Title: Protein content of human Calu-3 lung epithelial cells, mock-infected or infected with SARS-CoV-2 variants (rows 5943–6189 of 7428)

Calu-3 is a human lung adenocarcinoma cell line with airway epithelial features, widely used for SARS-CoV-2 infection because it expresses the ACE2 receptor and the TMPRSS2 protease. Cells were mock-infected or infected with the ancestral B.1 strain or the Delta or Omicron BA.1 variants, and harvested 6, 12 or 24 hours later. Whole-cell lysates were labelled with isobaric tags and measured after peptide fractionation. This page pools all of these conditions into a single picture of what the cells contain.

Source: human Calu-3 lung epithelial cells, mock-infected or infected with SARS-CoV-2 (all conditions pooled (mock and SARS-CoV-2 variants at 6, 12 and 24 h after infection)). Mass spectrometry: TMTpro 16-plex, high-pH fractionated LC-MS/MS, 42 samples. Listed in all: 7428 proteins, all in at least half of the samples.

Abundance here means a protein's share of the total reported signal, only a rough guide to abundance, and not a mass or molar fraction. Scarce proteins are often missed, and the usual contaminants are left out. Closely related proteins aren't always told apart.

POLA2 (DNA polymerase alpha subunit B): 13 ppm; SLFN11 (Schlafen family member 11): 13 ppm; CPNE2 (Copine-2): 13 ppm; PJA2 (E3 ubiquitin-protein ligase Praja-2): 13 ppm; VLDLR (Very low-density lipoprotein receptor): 13 ppm; BRAF (Serine/threonine-protein kinase B-raf): 13 ppm; HAUS8 (HAUS augmin-like complex subunit 8): 13 ppm; MAML1 (Mastermind-like protein 1): 13 ppm; MYH7B (Myosin-7B): 13 ppm, seen in 28 of 42; NCOA6 (Nuclear receptor coactivator 6): 13 ppm; MT-ND1 (NADH-ubiquinone oxidoreductase chain 1): 13 ppm; SGPP2 (Sphingosine-1-phosphate phosphatase 2): 13 ppm; AMOTL2 (Angiomotin-like protein 2): 13 ppm; FADS3 (Fatty acid desaturase 3): 13 ppm.
MANBAL (Protein MANBAL): 13 ppm, seen in 28 of 42; DIAPH3 (Protein diaphanous homolog 3): 13 ppm; POMGNT2 (Protein O-linked-mannose beta-1,4-N-acetylglucosaminyltransferase 2): 13 ppm; KANSL1 (KAT8 regulatory NSL complex subunit 1): 13 ppm; CHMP4C (Charged multivesicular body protein 4c): 13 ppm; ALS2CL (ALS2 C-terminal-like protein): 13 ppm; DLC1 (Rho GTPase-activating protein 7): 13 ppm; RNF170 (E3 ubiquitin-protein ligase RNF170): 13 ppm; PAFAH2 (Platelet-activating factor acetylhydrolase 2, cytoplasmic): 13 ppm; KCMF1 (E3 ubiquitin-protein ligase KCMF1): 12 ppm; WDSUB1 (WD repeat, SAM and U-box domain-containing protein 1): 12 ppm; FBXO28 (F-box only protein 28): 12 ppm; SNUPN (Snurportin-1): 12 ppm; S100A4 (Protein S100-A4): 12 ppm.
C6orf120 (UPF0669 protein C6orf120): 12 ppm; ATRAID (All-trans retinoic acid-induced differentiation factor): 12 ppm, seen in 28 of 42; TCIRG1 (V-type proton ATPase 116 kDa subunit a 3): 12 ppm; ITPRIPL2 (Inositol 1,4,5-trisphosphate receptor-interacting protein-like 2): 12 ppm; NR2C2AP (Nuclear receptor 2C2-associated protein): 12 ppm; BRD1 (Bromodomain-containing protein 1): 12 ppm, seen in 28 of 42; PIBF1 (Progesterone-induced-blocking factor 1): 12 ppm; TBP (TATA-box-binding protein): 12 ppm; NDUFAB1 (Acyl carrier protein, mitochondrial): 12 ppm; MNX1 (Motor neuron and pancreas homeobox protein 1): 12 ppm, seen in 28 of 42; MRPL52 (Large ribosomal subunit protein mL52): 12 ppm; C4orf33 (UPF0462 protein C4orf33): 12 ppm; MARVELD2 (MARVEL domain-containing protein 2): 12 ppm; RNF123 (E3 ubiquitin-protein ligase RNF123): 12 ppm.
TBPL1 (TATA box-binding protein-like 1): 12 ppm; RFX3 (Transcription factor RFX3): 12 ppm; PAIP2 (Polyadenylate-binding protein-interacting protein 2): 12 ppm; SERPINA5 (Plasma serine protease inhibitor): 12 ppm; WNT7B (Protein Wnt-7b): 12 ppm; DTNB (Dystrobrevin beta): 12 ppm; OSMR (Oncostatin-M-specific receptor subunit beta): 12 ppm; MTO1 (5-taurinomethyluridine-[tRNA] synthase subunit MTO1, mitochondrial): 12 ppm; DNMT3A (DNA (cytosine-5)-methyltransferase 3A): 12 ppm, seen in 28 of 42; CFAP36 (Cilia- and flagella-associated protein 36): 12 ppm; KIRREL1 (Kin of IRRE-like protein 1): 12 ppm; RETREG2 (Reticulophagy regulator 2): 12 ppm; ZMIZ1 (Zinc finger MIZ domain-containing protein 1): 12 ppm; B3GALT6 (Beta-1,3-galactosyltransferase 6): 12 ppm.
TADA1 (Transcriptional adapter 1): 12 ppm; ALG10 (Dol-P-Glc:Glc(2)Man(9)GlcNAc(2)-PP-Dol alpha-1,2-glucosyltransferase): 12 ppm; PCDHGB6 (Protocadherin gamma-B6): 12 ppm; RIT1 (GTP-binding protein Rit1): 12 ppm; CABIN1 (Calcineurin-binding protein cabin-1): 12 ppm; SLC12A9 (Solute carrier family 12 member 9): 12 ppm; USP40 (Ubiquitin carboxyl-terminal hydrolase 40): 12 ppm; ARVCF (Splicing regulator ARVCF): 12 ppm; POLR3G (DNA-directed RNA polymerase III subunit RPC7): 12 ppm; KCNAB2 (Voltage-gated potassium channel subunit beta-2): 12 ppm; ZBED4 (Zinc finger BED domain-containing protein 4): 12 ppm, seen in 28 of 42; FBXL17 (F-box/LRR-repeat protein 17): 12 ppm; DOP1B (Protein DOP1B): 12 ppm; CHAF1A (Chromatin assembly factor 1 subunit A): 12 ppm.
MLLT1 (Protein ENL): 12 ppm; OVCA2 (Esterase OVCA2): 12 ppm; CACNG6 (Voltage-dependent calcium channel gamma-6 subunit): 12 ppm; SPAG5 (Sperm-associated antigen 5): 12 ppm; SGPP1 (Sphingosine-1-phosphate phosphatase 1): 12 ppm; FOXO3 (Forkhead box protein O3): 12 ppm; PYROXD1 (Pyridine nucleotide-disulfide oxidoreductase domain-containing protein 1): 12 ppm; PMM1 (Phosphomannomutase 1): 12 ppm; ATG101 (Autophagy-related protein 101): 12 ppm; CREB1 (Cyclic AMP-responsive element-binding protein 1): 12 ppm; VPS13D (Intermembrane lipid transfer protein VPS13D): 12 ppm; POLR2K (DNA-directed RNA polymerases I, II, and III subunit RPABC4): 12 ppm, seen in 28 of 42; NEPRO (Nucleolus and neural progenitor protein): 12 ppm; SNX29 (Sorting nexin-29): 12 ppm.
ROS1 (Proto-oncogene tyrosine-protein kinase ROS): 12 ppm, seen in 28 of 42; MTF2 (Metal-response element-binding transcription factor 2): 12 ppm; ENOSF1 (Mitochondrial enolase superfamily member 1): 12 ppm; NOTCH2 (Neurogenic locus notch homolog protein 2): 12 ppm; ATAT1 (Alpha-tubulin N-acetyltransferase 1): 12 ppm; PSEN1 (Presenilin-1): 12 ppm; CRYM (Ketimine reductase mu-crystallin): 12 ppm; LRRC42 (Leucine-rich repeat-containing protein 42): 12 ppm; EFEMP1 (EGF-containing fibulin-like extracellular matrix protein 1): 12 ppm; TRUB2 (Pseudouridylate synthase TRUB2, mitochondrial): 12 ppm; TSSC4 (U5 small nuclear ribonucleoprotein TSSC4): 12 ppm; LRP8 (Low-density lipoprotein receptor-related protein 8): 12 ppm; MB (Myoglobin): 12 ppm; JMY (Junction-mediating and -regulatory protein): 12 ppm.
SP3 (Transcription factor Sp3): 12 ppm; RGS10 (Regulator of G-protein signaling 10): 12 ppm; PIP5K1A (Phosphatidylinositol 4-phosphate 5-kinase type-1 alpha): 12 ppm; CHD9 (Chromodomain-helicase-DNA-binding protein 9): 12 ppm; FNBP1 (Formin-binding protein 1): 12 ppm, seen in 28 of 42; PIMREG (Protein PIMREG): 11 ppm; LTBR (Tumor necrosis factor receptor superfamily member 3): 11 ppm; PCMTD1 (Protein-L-isoaspartate O-methyltransferase domain-containing protein 1): 11 ppm; CCDC71 (Coiled-coil domain-containing protein 71): 11 ppm; SRXN1 (Sulfiredoxin-1): 11 ppm; FIGNL1 (Fidgetin-like protein 1): 11 ppm; UQCC6 (Ubiquinol-cytochrome c reductase complex assembly factor 6): 11 ppm; NUSAP1 (Nucleolar and spindle-associated protein 1): 11 ppm; SLC67A1 (Solute carrier family 67 member A1): 11 ppm.
ALKBH1 (Nucleic acid dioxygenase ALKBH1): 11 ppm; AP3M2 (AP-3 complex subunit mu-2): 11 ppm; CBLL1 (E3 ubiquitin-protein ligase Hakai): 11 ppm; CENPI (Centromere protein I): 11 ppm; ZFP36L2 (mRNA decay activator protein ZFP36L2): 11 ppm; FAM32A (Protein FAM32A): 11 ppm; SEMA4C (Semaphorin-4C): 11 ppm; TSR3 (18S rRNA aminocarboxypropyltransferase): 11 ppm; TYW1 (S-adenosyl-L-methionine-dependent tRNA 4-demethylwyosine synthase TYW1): 11 ppm; PRR14L (Protein PRR14L): 11 ppm; AGPAT4 (1-acyl-sn-glycerol-3-phosphate acyltransferase delta): 11 ppm; CMTM4 (CKLF-like MARVEL transmembrane domain-containing protein 4): 11 ppm; RTL8A (Retrotransposon Gag-like protein 8A): 11 ppm; MEF2D (Myocyte-specific enhancer factor 2D): 11 ppm.
SERPINI1 (Neuroserpin): 11 ppm; AMBRA1 (Activating molecule in BECN1-regulated autophagy protein 1): 11 ppm; TGFB1I1 (Transforming growth factor beta-1-induced transcript 1 protein): 11 ppm; ANXA8L1 (Annexin A8-like protein 1): 11 ppm; ARSK (Arylsulfatase K): 11 ppm; NUMBL (Numb-like protein): 11 ppm; DNAH5 (Dynein axonemal heavy chain 5): 11 ppm; NARF (Nuclear prelamin A recognition factor): 11 ppm; FBRSL1 (Fibrosin-1-like protein): 11 ppm; PUSL1 (tRNA pseudouridine synthase-like 1): 11 ppm; NCS1 (Neuronal calcium sensor 1): 11 ppm; PRKAB2 (5'-AMP-activated protein kinase subunit beta-2): 11 ppm; OGFOD2 (2-oxoglutarate and iron-dependent oxygenase domain-containing protein 2): 11 ppm; KCTD5 (BTB/POZ domain-containing protein KCTD5): 11 ppm.
NOL4L (Nucleolar protein 4-like): 11 ppm; CPNE8 (Copine-8): 11 ppm; ALKBH6 (Probable RNA/DNA demethylase ALKBH6): 11 ppm; CXCL6 (C-X-C motif chemokine 6): 11 ppm, seen in 28 of 42; ZNF280C (Zinc finger protein 280C): 11 ppm; CASP2 (Caspase-2): 11 ppm; DUS3L (tRNA-dihydrouridine(47) synthase [NAD(P)(+)]-like): 11 ppm; GIGYF1 (GRB10-interacting GYF protein 1): 11 ppm; SENP6 (Sentrin-specific protease 6): 11 ppm; ZNF691 (Zinc finger protein 691): 11 ppm; WDR91 (WD repeat-containing protein 91): 11 ppm; MRPS14 (Small ribosomal subunit protein uS14m): 11 ppm; MLLT3 (Protein AF-9): 11 ppm; TMEM160 (Transmembrane protein 160): 11 ppm.
SAMD1 (Sterile alpha motif domain-containing protein 1): 11 ppm; FBXL8 (F-box/LRR-repeat protein 8): 11 ppm; MT-CO1 (Cytochrome c oxidase subunit 1): 11 ppm; IFT70A (Intraflagellar transport protein 70A): 11 ppm; CHURC1 (Protein Churchill): 11 ppm; SLC6A14 (Sodium- and chloride-dependent neutral and basic amino acid transporter B(0+)): 11 ppm; AKAP10 (A-kinase anchor protein 10, mitochondrial): 11 ppm; KCTD1 (BTB/POZ domain-containing protein KCTD1): 11 ppm; ZMYND11 (Zinc finger MYND domain-containing protein 11): 11 ppm; IFT88 (Intraflagellar transport protein 88 homolog): 11 ppm; RAP2C (Ras-related protein Rap-2c): 11 ppm; DPH1 (2-(3-amino-3-carboxypropyl)histidine synthase subunit 1): 11 ppm; BLOC1S5 (Biogenesis of lysosome-related organelles complex 1 subunit 5): 11 ppm; CMTM7 (CKLF-like MARVEL transmembrane domain-containing protein 7): 11 ppm, seen in 28 of 42.
AMZ2 (Archaemetzincin-2): 11 ppm; SGO2 (Shugoshin 2): 11 ppm; PUS7L (Pseudouridylate synthase PUS7L): 11 ppm; ICMT (Protein-S-isoprenylcysteine O-methyltransferase): 11 ppm; CENPM (Centromere protein M): 11 ppm, seen in 28 of 42; SUPT7L (STAGA complex 65 subunit gamma): 11 ppm; IFT140 (Intraflagellar transport protein 140 homolog): 11 ppm; RBL2 (Retinoblastoma-like protein 2): 11 ppm; TENT4B (Terminal nucleotidyltransferase 4B): 11 ppm; HERC6 (Probable E3 ubiquitin-protein ligase HERC6): 11 ppm; CYB561 (Transmembrane ascorbate-dependent reductase CYB561): 11 ppm; TNFSF10 (Tumor necrosis factor ligand superfamily member 10): 11 ppm, seen in 28 of 42; MAN2B2 (Epididymis-specific alpha-mannosidase): 11 ppm; GET1 (Guided entry of tail-anchored proteins factor 1): 11 ppm.
SREBF2 (Sterol regulatory element-binding protein 2): 11 ppm; ING2 (Inhibitor of growth protein 2): 11 ppm; HOXB6 (Homeobox protein Hox-B6): 11 ppm; GABPB1 (GA-binding protein subunit beta-1): 11 ppm; PIGG (GPI ethanolamine phosphate transferase 2, catalytic subunit): 11 ppm; POLR3F (DNA-directed RNA polymerase III subunit RPC6): 11 ppm; WDR41 (WD repeat-containing protein 41): 11 ppm; POMGNT1 (Protein O-linked-mannose beta-1,2-N-acetylglucosaminyltransferase 1): 11 ppm; RRM2B (Ribonucleoside-diphosphate reductase subunit M2 B): 11 ppm; POC5 (Centrosomal protein POC5): 11 ppm; TGFB2 (Transforming growth factor beta-2 proprotein): 11 ppm; CROT (Peroxisomal carnitine O-octanoyltransferase): 11 ppm; MALSU1 (Mitochondrial assembly of ribosomal large subunit protein 1): 11 ppm; PPOX (Protoporphyrinogen oxidase): 11 ppm.
SNX24 (Sorting nexin-24): 11 ppm; WDR83 (WD repeat domain-containing protein 83): 11 ppm, seen in 28 of 42; SLC17A5 (Sialin): 11 ppm; GPC1 (Glypican-1): 11 ppm; SELENOK (Selenoprotein K): 11 ppm; USF1 (Upstream stimulatory factor 1): 11 ppm; TOMM7 (Mitochondrial import receptor subunit TOM7 homolog): 11 ppm; BLOC1S2 (Biogenesis of lysosome-related organelles complex 1 subunit 2): 11 ppm; POLE4 (DNA polymerase epsilon subunit 4): 11 ppm; HYKK (Hydroxylysine kinase): 11 ppm; PLEKHM1 (Pleckstrin homology domain-containing family M member 1): 11 ppm; ALG13 (UDP-N-acetylglucosamine transferase subunit ALG13): 10 ppm, seen in 28 of 42; MLLT11 (Protein AF1q): 10 ppm; USP54 (Ubiquitin carboxyl-terminal hydrolase 54): 10 ppm.
GFER (FAD-linked sulfhydryl oxidase ALR): 10 ppm; PKIB (cAMP-dependent protein kinase inhibitor beta): 10 ppm; ZNF629 (Zinc finger protein 629): 10 ppm; DNAAF2 (Protein kintoun): 10 ppm; RIOK1 (Serine/threonine-protein kinase RIO1): 10 ppm; PGAP4 (GPI-N-acetylgalactosamine transferase PGAP4): 10 ppm; EIF4EBP2 (Eukaryotic translation initiation factor 4E-binding protein 2): 10 ppm; VMP1 (Vacuole membrane protein 1): 10 ppm; CCDC167 (Coiled-coil domain-containing protein 167): 10 ppm; LAGE3 (EKC/KEOPS complex subunit LAGE3): 10 ppm; GALNT12 (Polypeptide N-acetylgalactosaminyltransferase 12): 10 ppm; ORC1 (Origin recognition complex subunit 1): 10 ppm; KRIT1 (Krev interaction trapped protein 1): 10 ppm, seen in 28 of 42; PANK3 (Pantothenate kinase 3): 10 ppm.
NAA20 (N-alpha-acetyltransferase 20): 10 ppm; MTMR2 (Phosphatidylinositol-3,5-bisphosphate 3-phosphatase MTMR2): 10 ppm; FOXP1 (Forkhead box protein P1): 10 ppm; EVI5L (EVI5-like protein): 10 ppm; PATZ1 (POZ-, AT hook-, and zinc finger-containing protein 1): 10 ppm; CARD10 (Caspase recruitment domain-containing protein 10): 10 ppm; CDKN2B (Cyclin-dependent kinase 4 inhibitor B): 10 ppm; ZNHIT2 (Zinc finger HIT domain-containing protein 2): 10 ppm; CEACAM1 (Cell adhesion molecule CEACAM1): 10 ppm; GNB1L (Guanine nucleotide-binding protein subunit beta-like protein 1): 10 ppm; SDC1 (Syndecan-1): 10 ppm; AP1AR (AP-1 complex-associated regulatory protein): 10 ppm, seen in 28 of 42; OGFRL1 (Opioid growth factor receptor-like protein 1): 10 ppm; MTERF3 (Transcription termination factor 3, mitochondrial): 10 ppm.
IMPA2 (Inositol monophosphatase 2): 10 ppm; NPC1L1 (NPC1-like intracellular cholesterol transporter 1): 10 ppm; SDCBP2 (Syntenin-2): 10 ppm; GTF2A1 (Transcription initiation factor IIA subunit 1): 10 ppm; MFSD9 (Major facilitator superfamily domain-containing protein 9): 10 ppm; CFAP97 (Cilia- and flagella-associated protein 97): 10 ppm; KLHL25 (Kelch-like protein 25): 10 ppm; DUSP23 (Dual specificity protein phosphatase 23): 10 ppm; TMEM192 (Transmembrane protein 192): 10 ppm.